**Dmel\CG4239 – GH25683p, Drosophila melanogaster**

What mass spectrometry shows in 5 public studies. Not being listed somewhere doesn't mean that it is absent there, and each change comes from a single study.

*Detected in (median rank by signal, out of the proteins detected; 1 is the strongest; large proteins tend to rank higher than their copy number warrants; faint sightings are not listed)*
flight muscle: no. 400 of 2200 (1 study)
prepupa: no. 3300 of 6900 (1 study)

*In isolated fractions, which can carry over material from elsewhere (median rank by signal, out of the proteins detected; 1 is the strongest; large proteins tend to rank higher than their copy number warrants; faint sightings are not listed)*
Kc167 cells, nucleus: no. 650 of 3600 (1 study)

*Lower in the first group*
dissected guts of adult male Drosophila melanogaster; P. entomophila infection (16 h) vs uninfected: 1.5-fold (n=5)
dissected guts of adult female Drosophila melanogaster; P. entomophila infection (16 h) vs uninfected: 2.2-fold (n=5)

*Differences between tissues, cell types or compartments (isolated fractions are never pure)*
Drosophila melanogaster; jump muscle vs flight muscle: 3.4-fold higher (n=2)